Francisella tularensis secB2 (Protein-export protein SecB 2) [A0Q810]

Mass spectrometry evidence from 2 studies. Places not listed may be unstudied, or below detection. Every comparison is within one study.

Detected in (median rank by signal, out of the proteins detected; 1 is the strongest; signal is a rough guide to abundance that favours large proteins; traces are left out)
* cultured cells | rank 250 of 1300 (1 study)

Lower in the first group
* lpxD1 null mutant vs wild type, both at 18 °C — membrane-enriched fraction of Francisella tularensis subsp. novicida U112 cultures — 2.4x (n=3)
* lpxL null mutant vs wild type, both at 21 °C — membrane-enriched fraction of Francisella tularensis subsp. novicida U112 cultures — 2.2x (n=3)